**Homo sapiens CHST3, Carbohydrate sulfotransferase 3**

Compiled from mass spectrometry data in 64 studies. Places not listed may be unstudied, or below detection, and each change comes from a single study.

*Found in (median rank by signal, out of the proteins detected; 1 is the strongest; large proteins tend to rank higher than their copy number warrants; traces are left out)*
  NP/inner annulus fibrosus; no. 140 of 990 (1 study)
  nucleus pulposus; no. 140 of 830 (1 study)
  inner annulus fibrosus; no. 150 of 970 (1 study)
  outer annulus fibrosus; no. 250 of 1500 (1 study)
  articular chondrocytes; no. 1200 of 7200 (1 study)
  amniotic fluid; no. 1200 of 1800 (1 study)
  Calu-3 cells (Homo sapiens with Severe acute respiratory syndrome coronavirus 2); no. 3000 of 7400 (1 study)
  U251 cells; no. 3000 of 6500 (2 studies, 2400 to 3600)
  bone marrow stromal stem cells; no. 2300 of 3700 (1 study)
  fibroblasts; no. 3300 of 7300 (1 study)
  fibroblasts (Homo sapiens with Murine respirovirus); no. 3500 of 7300 (1 study)
  CD4+CCR6+ T cells; no. 2900 of 5000 (1 study)
  granulosa cells; no. 3200 of 5200 (2 studies, 2400 to 3900)
  dermal fibroblasts; no. 3600 of 6400 (3 studies, 3200 to 5500)
  MCF7 cells; no. 4500 of 8900 (1 study)
  hTERT RPE-1 cells; no. 4300 of 7800 (2 studies, 4200 to 4400)
  A549 cells; no. 4600 of 8100 (2 studies, 4400 to 4800)
  ARPE-19 cells; no. 4700 of 8300 (1 study)
  Huh7 cells; no. 5400 of 10000 (2 studies, 5000 to 5800)
  kidney tubular epithelial cells; no. 5100 of 9200 (1 study)
  HFFF-TERT fibroblasts; no. 4500 of 7000 (1 study)
  iPSC-derived astrocytes (Homo sapiens with JC polyomavirus); no. 4800 of 7600 (1 study)
  1321N1 cells; no. 5800 of 11000 (1 study)
  OECM-1 cells; no. 4600 of 6700 (1 study)
  LM2 cells; no. 5000 of 7400 (1 study)
  SK-MEL-28 cells; no. 6000 of 11000 (1 study)
  HCT116 cells; no. 6500 of 11000 (1 study)
  MDA-MB-468 cells; no. 6600 of 11000 (1 study)
  HT-1080 cells; no. 6100 of 8900 (1 study)

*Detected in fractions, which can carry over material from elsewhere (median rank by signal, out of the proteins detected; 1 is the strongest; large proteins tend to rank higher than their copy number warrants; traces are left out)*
  stem cells from human exfoliated deciduous teeth, culture medium; no. 300 of 2100 (1 study)
  iPSC-derived astrocytes, culture medium; no. 430 of 3100 (1 study)
  MDA-MB-231 cells, extracellular vesicles; no. 390 of 1900 (1 study)
  bone marrow mesenchymal stromal cells, culture medium; no. 460 of 1900 (1 study)
  dental pulp stem cells, culture medium; no. 610 of 2300 (1 study)
  glioblastoma cells, mitochondria-associated membranes; no. 1600 of 7500 (1 study)
  A549 cells, early endosomes (Homo sapiens with Influenza A virus); no. 1900 of 7400 (1 study)

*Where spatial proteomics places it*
  golgi apparatus; SGBS adipocytes

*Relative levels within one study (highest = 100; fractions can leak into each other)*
  kidney cancer cell lines 100, central nervous system cancer cell lines 77, soft tissue cancer cell lines 62, endometrium cancer cell lines 60, down to haematopoietic and lymphoid cancer cell lines 22
  BT-549 cells 100, HCC1187 cells 98, HCC1937 cells 55, HCC1569 cells 46, down to MCF7 cells 21
  CAL-51 cells 100, HCC1143 cells 73, MDA-MB-157 cells 73, SUM149PT cells 70, down to T47D cells 38
  HCC2157 cells 100, BT-549 cells 74, MDA-MB-468 cells 44, MDA-MB-231 cells 43, down to MDA-MB-453 cells 19
  fractions of HEK293T cells: REEP5-positive ER membrane vesicles 100, microsomes 41, whole 12
  fractions of MDA-MB-231 cells: large extracellular vesicles 100, motile vesicles 72, small extracellular vesicles 45, blebbisomes 45

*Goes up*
  human A549 lung carcinoma cells | cisplatin vs dimethylformamide vehicle | 1.7× (n=5)
  human ASC/TERT1 adipose-derived mesenchymal stem cells carrying an empty vector | osteogenic induction for 14 days vs growth medium (day 0), mock control cells | quantified only in mock day 14 (n=3)
  human Calu-3 lung adenocarcinoma cells | alpha variant SARS-CoV-2 (7 days) vs not infected | 1.3× (n=3)
  human HCC827 lung adenocarcinoma cells | gefitinib-resistant HCC827/GR vs parental HCC827 | 1.7× (n=3)
  human HCCLM3 hepatocellular carcinoma cells | TGFB1 (10 ng/mL, 48 h) vs untreated | quantified only in TGFB1 (n=3)
  human HCT116 cells with auxin-inducible degron-tagged UPF1 | auxin-induced UPF1 depletion (24 h) vs DMSO | 1.8× (n=4)
  human HFFF-TERT fibroblasts, cell-surface glycoprotein enrichment | vaccinia virus infection (18 h) vs mock | 2.7× (n=2)
  secreted proteins in serum-free conditioned medium of human HS-5 bone marrow stromal cells | LYN knockout vs wild type | quantified only in LYN KO (n=3)
  human iPSC-derived endothelial cells vs human induced pluripotent stem cells | iPSC-derived endothelial cells (day 21) vs undifferentiated iPSCs | 4.9× (n=3)
  human Ff-I01 iPSCs differentiated into hepatocyte-like cells in 2D culture | day 4 of differentiation vs day 0 iPSCs | 4.4× (n=2)
  human Ff-I01 iPSCs differentiated into hepatocyte-like cells in 2D culture | day 7 of differentiation vs day 0 iPSCs | 7.3× (n=3)
  human Ff-I01 iPSCs differentiated into hepatocyte-like cells in 2D culture | day 9 of differentiation vs day 0 iPSCs | 5.6× (n=3)
  human Ff-I01 iPSCs differentiated into hepatocyte-like cells in 2D culture | day 11 of differentiation vs day 0 iPSCs | 4.5× (n=3); this study has 3 more such comparisons
  human KGN granulosa tumor cells | PUM2 siRNA vs non-targeting siRNA | 1.6× (n=3)
  human MDA-MB-231 breast cancer cells | palbociclib (7 days) vs DMSO, in serum-containing medium | 1.7× (n=2)
  human MDA-MB-231 breast cancer cells | palbociclib (7 days) vs DMSO, serum-free medium for the last 24 h | 1.6× (n=3)
  human PaTu-8902 pancreatic cancer cells | 500 nM brequinar (7 days) vs DMSO | 3.2× (n=3)
  human PaTu-8902 pancreatic cancer cells | 5 uM brequinar (7 days) vs DMSO | 8.1× (n=3)
  human ReNcell neural stem cells differentiated into neurons | day 18 vs day 0 of neuronal induction, 3D culture | 1.3× (n=2)
  human induced pluripotent stem cell-derived retinal pigment epithelium monolayers | 12 h after enzymatic dissociation vs undissociated monolayer | 1.4× (n=3)
  in vitro differentiated human SGBS adipocytes | 10 µM TCBPA vs DMSO (4 days) | 1.9× (n=4)
  in vitro differentiated human SGBS adipocytes | 10 µM TCBPA vs DMSO (8 days) | 2× (n=4)
  human U251 glioblastoma cells | 10 µM ALGERNON (72 h) vs untreated | 1.5× (n=3)

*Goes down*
  human A549 lung epithelial cells carrying an ISG15-promoter Renilla reporter (AIR cells) | IFN-beta deltaS13 10x vs mock | 2.8× (n=3)
  patient-derived GNS166 glioma stem cells cultured as adherent neural stem cell cultures | 5 µM FRB44 vs untreated | 3× (n=4)
  human Huh7 hepatoma cells | 1 mM FAC with copper vs untreated | 1.5× (n=4)
  NP-40-insoluble fraction of human IMR90 lung fibroblasts | replicative senescent vs proliferative, both ATP-supplemented | 2× (n=4)
  NP-40-soluble fraction of human IMR90 lung fibroblasts | replicative senescent vs proliferative, both ATP-supplemented | 1.7× (n=4)
  proliferative early-passage human IMR90 lung fibroblasts | Inflachromene (5 days) vs untreated | 2.1× (n=3)
  proliferative early-passage human IMR90 lung fibroblasts | serum starvation (0.01% FBS, 1 day) vs complete medium | 2.3× (n=3)
  immortalized human KM155C25 skeletal muscle satellite cells | differentiation day 1 (24 h) vs proliferating myoblasts (day -1) | 1.7× (n=3)
  immortalized human KM155C25 skeletal muscle satellite cells | differentiation day 2 (48 h) vs proliferating myoblasts (day -1) | 1.6× (n=3)
  immortalized human KM155C25 skeletal muscle satellite cells | differentiation day 3 (72 h) vs proliferating myoblasts (day -1) | 1.4× (n=3)
  human LM3 hepatocellular carcinoma cells | MALAT1 knockdown vs negative control | quantified only in control (n=3)
  conditioned medium of immortalized Duchenne muscular dystrophy human myotubes | SETDB1 knockdown vs control siRNA, both with TGFb1 | 3.3× (n=3)
  human PC3 cells | compound T (48 h) vs DMSO | 1.6× (n=3)
  in vitro differentiated human SGBS adipocytes | 10 µM TBBPA vs DMSO (8 days) | 1.5× (n=4)
  human UM-Chor1 chordoma cells expressing Cas9 | TBXT-inhibiting DARPin D4 vs control DARPin E3_5, both with non-targeting sgRNA | 1.9× (n=3)
  human UM-Chor1 chordoma cells expressing Cas9 | TBXT-inhibiting DARPin D4 vs control DARPin E3_5, both with IGFBP3 knockout | 1.8× (n=3)

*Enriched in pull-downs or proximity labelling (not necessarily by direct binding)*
  anti-HA pull-downs from human A549 cells constitutively expressing HA-tagged proteins | HA-calnexin pull-down vs HA tag alone, mock-infected | quantified only in CNX mock (n=4)
  streptavidin pull-downs of surface proximity-biotinylated proteins from human BLM melanoma cells | anti-PD-L1 proximity biotinylation pull-down vs IgG1 isotype control | 3.1× (n=3)

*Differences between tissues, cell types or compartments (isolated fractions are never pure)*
  extracellular vesicles from human MDA-MB-231 breast cancer cells | MoVes vs small EVs | 1.6× higher (n=3)